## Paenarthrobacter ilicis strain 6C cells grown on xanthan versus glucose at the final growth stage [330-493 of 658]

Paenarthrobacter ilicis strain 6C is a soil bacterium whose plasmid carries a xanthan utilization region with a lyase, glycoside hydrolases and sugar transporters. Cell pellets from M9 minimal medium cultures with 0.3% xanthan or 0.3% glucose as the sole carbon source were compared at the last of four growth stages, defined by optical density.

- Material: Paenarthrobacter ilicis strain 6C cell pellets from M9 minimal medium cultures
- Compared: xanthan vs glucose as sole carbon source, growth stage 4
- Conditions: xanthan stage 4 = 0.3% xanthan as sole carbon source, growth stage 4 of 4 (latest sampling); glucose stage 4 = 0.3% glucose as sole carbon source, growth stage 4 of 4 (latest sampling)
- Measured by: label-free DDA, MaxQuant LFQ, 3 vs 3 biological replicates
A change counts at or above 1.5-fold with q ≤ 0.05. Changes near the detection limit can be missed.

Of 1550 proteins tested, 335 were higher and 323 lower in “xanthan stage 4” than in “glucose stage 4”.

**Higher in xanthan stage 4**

| id | protein name | factor | same direction in |
| --- | --- | --- | --- |
| rfbA | glucose-1-phosphate thymidylyltransferase RfbA | 2.3× | 3/3 |
| chromosome_prot_GMCHHGAN_000139_130[locu | alpha/beta fold hydrolase | 2.3× | 3/3 |
| chromosome_prot_GMCHHGAN_000075_72[locus | type 1 glutamine amidotransferase domain-containing protein | 2.3× | 3/3 |
| chromosome_prot_GMCHHGAN_002798_2731[loc | YajQ family cyclic di-GMP-binding protein | 2.2× | 3/3 |
| chromosome_prot_GMCHHGAN_000328_318[locu | DUF6855 family protein | 2.2× | 3/3 |
| chromosome_prot_GMCHHGAN_002308_2251[loc | NADH:flavin oxidoreductase/NADH oxidase | 2.2× | 3/3 |
| chromosome_prot_GMCHHGAN_003522_3447[loc | hypothetical protein | 2.2× | 3/3 |
| chromosome_prot_GMCHHGAN_000601_586[locu | Gfo/Idh/MocA family protein | 2.2× | 3/3 |
| ald | alanine dehydrogenase | 2.2× | 3/3 |
| chromosome_prot_GMCHHGAN_003018_2951[loc | NUDIX hydrolase | 2.2× | 3/3 |
| chromosome_prot_GMCHHGAN_002485_2424[loc | SDR family NAD(P)-dependent oxidoreductase | 2.2× | 3/3 |
| chromosome_prot_GMCHHGAN_000186_176[locu | aldo/keto reductase | 2.2× | 3/3 |
| chromosome_prot_GMCHHGAN_000103_100[locu | hypothetical protein | 2.2× | 3/3 |
| chromosome_prot_GMCHHGAN_001138_1112[loc | NAD-dependent succinate-semialdehyde dehydrogenase | 2.2× | 3/3 |
| ligD | non-homologous end-joining DNA ligase | 2.2× | 3/3 |
| chromosome_prot_GMCHHGAN_002911_2844[loc | tetratricopeptide repeat protein | 2.2× | 3/3 |
| cysD | sulfate adenylyltransferase subunit CysD | 2.2× | 3/3 |
| chromosome_prot_GMCHHGAN_003630_3555[loc | VOC family protein | 2.1× | 3/3 |
| chromosome_prot_GMCHHGAN_000252_242[locu | nucleotidyl transferase AbiEii/AbiGii toxin family protein | 2.1× | 3/3 |
| chromosome_prot_GMCHHGAN_002462_2401[loc | zinc-dependent metalloprotease | 2.1× | 3/3 |
| orn | oligoribonuclease | 2.1× | 3/3 |
| chromosome_prot_GMCHHGAN_000944_919[locu | McrB family protein | 2.1× | 3/3 |
| chromosome_prot_GMCHHGAN_002714_2651[loc | folate-binding protein YgfZ | 2.1× | 3/3 |
| chromosome_prot_GMCHHGAN_000437_424[locu | CoA-acylating methylmalonate-semialdehyde dehydrogenase | 2.1× | 3/3 |
| chromosome_prot_GMCHHGAN_002442_2383[loc | cysteine desulfurase family protein | 2.1× | 3/3 |
| coaBC | bifunctional phosphopantothenoylcysteine decarboxylase/phosphopantothenate--cysteine ligase CoaBC | 2.1× | 3/3 |
| treZ | malto-oligosyltrehalose trehalohydrolase | 2.1× | 3/3 |
| chromosome_prot_GMCHHGAN_001802_1759[loc | NAD(P)-dependent alcohol dehydrogenase | 2.1× | 3/3 |
| chromosome_prot_GMCHHGAN_002641_2579[loc | NAD(P)H-hydrate epimerase | 2.1× | 3/3 |
| treS | maltose alpha-D-glucosyltransferase | 2× | 3/3 |
| chromosome_prot_GMCHHGAN_000672_656[locu | glyoxalase superfamily protein | 2× | 3/3 |
| chromosome_prot_GMCHHGAN_002543_2482[loc | hypothetical protein | 2× | 3/3 |
| chromosome_prot_GMCHHGAN_000767_744[locu | beta-N-acetylhexosaminidase | 2× | 3/3 |
| chromosome_prot_GMCHHGAN_000697_680[locu | phosphoenolpyruvate carboxykinase (GTP) | 2× | 3/3 |
| murI | glutamate racemase | 2× | 3/3 |
| chromosome_prot_GMCHHGAN_003540_3465[loc | hypothetical protein | 2× | 3/3 |
| chromosome_prot_GMCHHGAN_000404_391[locu | multiprotein-bridging factor 1 family protein | 2× | 3/3 |
| chromosome_prot_GMCHHGAN_002978_2911[loc | metalloregulator ArsR/SmtB family transcription factor | 2× | 3/3 |
| chromosome_prot_GMCHHGAN_001619_1584[loc | SDR family NAD(P)-dependent oxidoreductase | 2× | 3/3 |
| chromosome_prot_GMCHHGAN_003111_3043[loc | NUDIX hydrolase | 2× | 3/3 |
| chromosome_prot_GMCHHGAN_000507_494[locu | NADP-dependent oxidoreductase | 2× | 3/3 |
| chromosome_prot_GMCHHGAN_003415_3340[loc | ATP-binding protein | 2× | 3/3 |
| chromosome_prot_GMCHHGAN_003161_3093[loc | VOC family protein | 2× | 3/3 |
| chromosome_prot_GMCHHGAN_000584_569[locu | GNAT family N-acetyltransferase | 1.9× | 3/3 |
| chromosome_prot_GMCHHGAN_002848_2781[loc | hypothetical protein | 1.9× | 3/3 |
| wecB | non-hydrolyzing UDP-N-acetylglucosamine 2-epimerase | 1.9× | 3/3 |
| chromosome_prot_GMCHHGAN_000631_616[locu | SDR family NAD(P)-dependent oxidoreductase | 1.9× | 3/3 |
| chromosome_prot_GMCHHGAN_001696_1653[loc | glycoside hydrolase family 43 protein | 1.9× | 3/3 |
| chromosome_prot_GMCHHGAN_000255_245[locu | hypothetical protein | 1.9× | 3/3 |
| proC | pyrroline-5-carboxylate reductase | 1.9× | 3/3 |
| purF | amidophosphoribosyltransferase | 1.9× | 3/3 |
| chromosome_prot_GMCHHGAN_000743_723[locu | barstar family protein | 1.9× | 3/3 |
| chromosome_prot_GMCHHGAN_002302_2245[loc | isochorismatase family protein | 1.9× | 3/3 |
| chromosome_prot_GMCHHGAN_003147_3079[loc | STAS domain-containing protein | 1.9× | 3/3 |
| chromosome_prot_GMCHHGAN_000318_308[locu | hypothetical protein | 1.9× | 3/3 |
| chromosome_prot_GMCHHGAN_002395_2336[loc | hypothetical protein | 1.9× | 3/3 |
| chromosome_prot_GMCHHGAN_002217_2165[loc | NAD(P)H-dependent glycerol-3-phosphate dehydrogenase | 1.9× | 3/3 |
| chromosome_prot_GMCHHGAN_002275_2218[loc | alpha/beta fold hydrolase | 1.9× | 3/3 |
| chromosome_prot_GMCHHGAN_003694_3619[loc | hydroxymethylglutaryl-CoA lyase | 1.9× | 3/3 |
| chromosome_prot_GMCHHGAN_002310_2253[loc | hypothetical protein | 1.8× | 3/3 |
| chromosome_prot_GMCHHGAN_001225_1198[loc | inositol monophosphatase | 1.8× | 3/3 |
| chromosome_prot_GMCHHGAN_001614_1579[loc | 3-hydroxyacyl-CoA dehydrogenase NAD-binding domain-containing protein | 1.8× | 3/3 |
| chromosome_prot_GMCHHGAN_003281_3213[loc | rhodanese-like domain-containing protein | 1.8× | 3/3 |
| chromosome_prot_GMCHHGAN_002580_2519[loc | nitronate monooxygenase | 1.8× | 3/3 |
| chromosome_prot_GMCHHGAN_000651_636[locu | SRPBCC domain-containing protein | 1.8× | 3/3 |
| chromosome_prot_GMCHHGAN_001209_1182[loc | biotin-- | 1.8× | 3/3 |
| dxr | 1-deoxy-D-xylulose-5-phosphate reductoisomerase | 1.8× | 3/3 |
| chromosome_prot_GMCHHGAN_002216_2164[loc | D-alanine--D-alanine ligase family protein | 1.8× | 3/3 |
| chromosome_prot_GMCHHGAN_000784_760[locu | GatB/YqeY domain-containing protein | 1.8× | 3/3 |
| chromosome_prot_GMCHHGAN_002758_2694[loc | CU044_2847 family protein | 1.8× | 3/3 |
| nadE | ammonia-dependent NAD(+) synthetase | 1.8× | 3/3 |
| chromosome_prot_GMCHHGAN_002716_2653[loc | FABP family protein | 1.8× | 3/3 |
| chromosome_prot_GMCHHGAN_002056_2012[loc | YebC/PmpR family DNA-binding transcriptional regulator | 1.8× | 3/3 |
| chromosome_prot_GMCHHGAN_001825_1782[loc | dihydrofolate reductase family protein | 1.8× | 3/3 |
| chromosome_prot_GMCHHGAN_001464_1430[loc | MerR family transcriptional regulator | 1.8× | 3/3 |
| chromosome_prot_GMCHHGAN_000936_911[locu | thiamine pyrophosphate-binding protein | 1.8× | 3/3 |
| chromosome_prot_GMCHHGAN_001563_1528[loc | helix-turn-helix domain-containing protein | 1.8× | 3/3 |
| chromosome_prot_GMCHHGAN_001791_1748[loc | pyruvate dehydrogenase | 1.8× | 3/3 |
| chromosome_prot_GMCHHGAN_002829_2762[loc | GTP-binding protein | 1.8× | 3/3 |
| chromosome_prot_GMCHHGAN_002069_2025[loc | SOS response-associated peptidase | 1.8× | 3/3 |
| chromosome_prot_GMCHHGAN_000166_157[locu | hypothetical protein | 1.8× | 3/3 |

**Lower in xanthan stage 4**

| id | protein | factor | same direction in |
| --- | --- | --- | --- |
| chromosome_prot_GMCHHGAN_002173_2121[loc | beta-ketoacyl synthase | 2.2× | 3/3 |
| chromosome_prot_GMCHHGAN_002404_2345[loc | glycosyltransferase | 2.2× | 3/3 |
| chromosome_prot_GMCHHGAN_003478_3403[loc | dipeptide ABC transporter ATP-binding protein | 2.2× | 3/3 |
| chromosome_prot_GMCHHGAN_002883_2816[loc | LCP family protein | 2.2× | 3/3 |
| chromosome_prot_GMCHHGAN_001355_1325[loc | polyribonucleotide nucleotidyltransferase | 2.2× | 3/3 |
| rpsF | 30S ribosomal protein S6 | 2.2× | 3/3 |
| glgP | alpha-glucan family phosphorylase | 2.2× | 3/3 |
| chromosome_prot_GMCHHGAN_001229_1202[loc | RidA family protein | 2.2× | 3/3 |
| chromosome_prot_GMCHHGAN_002339_2282[loc | homoserine dehydrogenase | 2.2× | 3/3 |
| rplD | 50S ribosomal protein L4 | 2.1× | 3/3 |
| chromosome_prot_GMCHHGAN_002703_2640[loc | pyridoxal phosphate-dependent aminotransferase | 2.1× | 3/3 |
| tsf | translation elongation factor Ts | 2.1× | 3/3 |
| ctaD | cytochrome c oxidase subunit I | 2.1× | 3/3 |
| rpsI | 30S ribosomal protein S9 | 2.1× | 3/3 |
| chromosome_prot_GMCHHGAN_001949_1905[loc | polyprenol monophosphomannose synthase | 2.1× | 3/3 |
| chromosome_prot_GMCHHGAN_003406_3331[loc | amino acid permease | 2.1× | 3/3 |
| chromosome_prot_GMCHHGAN_000088_85[locus | hypothetical protein | 2.1× | 3/3 |
| leuC | 3-isopropylmalate dehydratase large subunit | 2.1× | 3/3 |
| chromosome_prot_GMCHHGAN_001060_1035[loc | alpha/beta fold hydrolase | 2× | 3/3 |
| chromosome_prot_GMCHHGAN_002537_2476[loc | glutamate ABC transporter substrate-binding protein | 2× | 3/3 |
| rplX | 50S ribosomal protein L24 | 2× | 3/3 |
| gndA | NADP-dependent phosphogluconate dehydrogenase | 2× | 3/3 |
| chromosome_prot_GMCHHGAN_001463_1429[loc | FHA domain-containing protein | 2× | 3/3 |
| rbfA | 30S ribosome-binding factor RbfA | 2× | 3/3 |
| leuD | 3-isopropylmalate dehydratase small subunit | 2× | 3/3 |
| chromosome_prot_GMCHHGAN_002843_2776[loc | amino acid ABC transporter ATP-binding protein | 2× | 3/3 |
| topA | type I DNA topoisomerase | 2× | 3/3 |
| chromosome_prot_GMCHHGAN_000846_822[locu | DUF4268 domain-containing protein | 2× | 2/2 |
| chromosome_prot_GMCHHGAN_001070_1045[loc | BMP family protein | 2× | 3/3 |
| chromosome_prot_GMCHHGAN_003706_3631[loc | single-stranded DNA-binding protein | 2× | 3/3 |
| chromosome_prot_GMCHHGAN_002320_2263[loc | F0F1 ATP synthase subunit epsilon | 2× | 3/3 |
| dop | depupylase/deamidase Dop | 2× | 3/3 |
| chromosome_prot_GMCHHGAN_001148_1122[loc | ABC-F family ATP-binding cassette domain-containing protein | 2× | 2/2 |
| rplT | 50S ribosomal protein L20 | 2× | 3/3 |
| groL | chaperonin GroEL | 2× | 3/3 |
| rpsN | 30S ribosomal protein S14 | 2× | 3/3 |
| rpsJ | 30S ribosomal protein S10 | 2× | 3/3 |
| chromosome_prot_GMCHHGAN_002222_2170[loc | IclR family transcriptional regulator | 2× | 3/3 |
| chromosome_prot_GMCHHGAN_001153_1126[loc | ribose-phosphate diphosphokinase | 2× | 3/3 |
| mfd | transcription-repair coupling factor | 2× | 3/3 |
| chromosome_prot_GMCHHGAN_001088_1062[loc | ABC transporter substrate-binding protein | 2× | 3/3 |
| thrS | threonine--tRNA ligase | 2× | 3/3 |
| ppc | phosphoenolpyruvate carboxylase | 1.9× | 3/3 |
| yajC | preprotein translocase subunit YajC | 1.9× | 3/3 |
| mraZ | division/cell wall cluster transcriptional repressor MraZ | 1.9× | 3/3 |
| chromosome_prot_GMCHHGAN_001480_1446[loc | hypothetical protein | 1.9× | 3/3 |
| cysK | cysteine synthase A | 1.9× | 3/3 |
| chromosome_prot_GMCHHGAN_002539_2478[loc | amino acid ABC transporter permease | 1.9× | 3/3 |
| rpsP | 30S ribosomal protein S16 | 1.9× | 3/3 |
| chromosome_prot_GMCHHGAN_001971_1927[loc | cytochrome bc complex cytochrome b subunit | 1.9× | 3/3 |
| chromosome_prot_GMCHHGAN_001199_1172[loc | biotin carboxylase N-terminal domain-containing protein | 1.9× | 3/3 |
| chromosome_prot_GMCHHGAN_002992_2925[loc | GNAT family N-acetyltransferase | 1.9× | 3/3 |
| rpsO | 30S ribosomal protein S15 | 1.9× | 3/3 |
| chromosome_prot_GMCHHGAN_002570_2509[loc | pyridoxal phosphate-dependent aminotransferase | 1.9× | 3/3 |
| chromosome_prot_GMCHHGAN_000858_834[locu | peptidoglycan bridge formation glycyltransferase FemA/FemB family protein | 1.9× | 3/3 |
| rpe | ribulose-phosphate 3-epimerase | 1.9× | 3/3 |
| rpmJ | 50S ribosomal protein L36 | 1.9× | 3/3 |
| chromosome_prot_GMCHHGAN_002399_2340[loc | glycosyltransferase family 2 protein | 1.9× | 3/3 |
| eno | phosphopyruvate hydratase | 1.9× | 3/3 |
| pyk | pyruvate kinase | 1.9× | 3/3 |
| glmU | bifunctional UDP-N-acetylglucosamine diphosphorylase/glucosamine-1-phosphate N-acetyltransferase GlmU | 1.9× | 3/3 |
| rpsA | 30S ribosomal protein S1 | 1.9× | 3/3 |
| mmuM | homocysteine S-methyltransferase | 1.9× | 3/3 |
| chromosome_prot_GMCHHGAN_001554_1519[loc | nucleoid-associated protein | 1.9× | 3/3 |
| rpmG | 50S ribosomal protein L33 | 1.9× | 3/3 |
| glmS | glutamine--fructose-6-phosphate transaminase (isomerizing) | 1.9× | 3/3 |
| chromosome_prot_GMCHHGAN_001885_1842[loc | beta-ketoacyl-ACP reductase | 1.8× | 3/3 |
| arc | proteasome ATPase | 1.8× | 3/3 |
| chromosome_prot_GMCHHGAN_003348_3279[loc | FG-GAP repeat domain-containing protein | 1.8× | 3/3 |
| prcB | proteasome subunit beta | 1.8× | 3/3 |
| chromosome_prot_GMCHHGAN_003021_2954[loc | transglycosylase domain-containing protein | 1.8× | 3/3 |
| chromosome_prot_GMCHHGAN_002709_2646[loc | 6-phosphofructokinase | 1.8× | 3/3 |
| chromosome_prot_GMCHHGAN_003615_3540[loc | LLM class flavin-dependent oxidoreductase | 1.8× | 3/3 |
| purS | phosphoribosylformylglycinamidine synthase subunit PurS | 1.8× | 3/3 |
| chromosome_prot_GMCHHGAN_002239_2185[loc | ABC transporter ATP-binding protein | 1.8× | 3/3 |
| chromosome_prot_GMCHHGAN_003249_3181[loc | YciI family protein | 1.8× | 3/3 |
| chromosome_prot_GMCHHGAN_001089_1063[loc | ABC transporter ATP-binding protein | 1.8× | 3/3 |
| dnaN | DNA polymerase III subunit beta | 1.8× | 3/3 |
| chromosome_prot_GMCHHGAN_001117_1091[loc | lipid II:glycine glycyltransferase FemX | 1.8× | 3/3 |
| chromosome_prot_GMCHHGAN_003702_3627[loc | PhzF family phenazine biosynthesis protein | 1.8× | 3/3 |
| prcA | proteasome subunit alpha | 1.8× | 3/3 |
| infB | translation initiation factor IF-2 | 1.8× | 3/3 |
| pafA | Pup--protein ligase | 1.8× | 3/3 |